## Vacuole morphology and inheritance protein 14 (VAC14) in Saccharomyces cerevisiae

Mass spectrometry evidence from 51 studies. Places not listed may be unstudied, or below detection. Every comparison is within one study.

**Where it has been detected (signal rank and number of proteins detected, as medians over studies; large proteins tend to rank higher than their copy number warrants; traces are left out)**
meiotic cells | no. 1400 of 2600 (1 study)
cultured cells | no. 1900 of 3700 (44 studies, middle half 1500 to 2300)

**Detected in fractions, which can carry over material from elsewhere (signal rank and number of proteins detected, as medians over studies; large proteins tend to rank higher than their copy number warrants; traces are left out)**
cultured cells, vacuolar membrane | no. 330 of 2600 (1 study)
cultured cells, ER membranes, Rtn1 immunoisolation | no. 440 of 2300 (1 study)
cultured cells, vacuoles | no. 420 of 2000 (2 studies, 380 to 460)
cultured cells, ER membranes, Elo3 immunoisolation | no. 490 of 2100 (1 study)
cultured cells, crude membranes | no. 680 of 3500 (1 study)
cultured cells, carbonate-washed membranes | no. 760 of 2900 (1 study)

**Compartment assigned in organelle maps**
vacuole | yeast cells

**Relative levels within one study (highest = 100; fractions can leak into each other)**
fractions of cultured cells: crude membranes 100, carbonate-washed membranes 94, ER membranes, Rtn1 immunoisolation 84, whole 55

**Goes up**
wild-type Saccharomyces cerevisiae cells grown in SCD medium | tunicamycin (4 h) vs untreated | 2.1-fold (n=4)
whole-cell homogenate of Saccharomyces cerevisiae (strain SSY122) cells grown in SCD medium | 2 ug/ml tunicamycin (3 h) vs untreated | 1.6-fold (n=3)
Saccharomyces cerevisiae cells | ethanol vs glucose as carbon source, wild type | 1.6-fold (n=4)

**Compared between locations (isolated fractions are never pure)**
Saccharomyces cerevisiae cells expressing Elo3 bait grown in SCD complete medium | Elo3-isolated ER membranes vs whole cell lysate | 2.5-fold higher (n=3)
Saccharomyces cerevisiae cells expressing Rtn1 bait grown in SCD complete medium | Rtn1-isolated ER membranes vs whole cell lysate | 2.7-fold higher (n=3)

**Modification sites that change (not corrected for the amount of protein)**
S337 phosphorylation (Q06708): Saccharomyces cerevisiae wild-type cells grown in synthetic dextrose complete medium | nitrogen starvation vs exponential growth, wild type | 2.3-fold lower (n=6)
S767 phosphorylation (Q06708): Saccharomyces cerevisiae wild-type cells grown in synthetic dextrose complete medium | nitrogen starvation vs exponential growth, wild type | 2.2-fold lower (n=6)
S865 phosphorylation (Q06708): Saccharomyces cerevisiae wild-type cells grown in synthetic dextrose complete medium | nitrogen starvation vs exponential growth, wild type | 5.6-fold higher (n=6)
S867 phosphorylation (Q06708): Saccharomyces cerevisiae cells grown in SD medium | 8 days of starvation vs exponential growth, both untreated | 2.4-fold lower (n=3)
S867 phosphorylation (Q06708): Saccharomyces cerevisiae BY4741 cells | starvation vs exponential growth | 5.1-fold lower (n=2)
T351 phosphorylation (Q06708): Saccharomyces cerevisiae cells grown in synthetic dextrose complete medium | rapamycin for 1 h vs untreated, in npr1 deletion cells | 1.5-fold higher (n=3)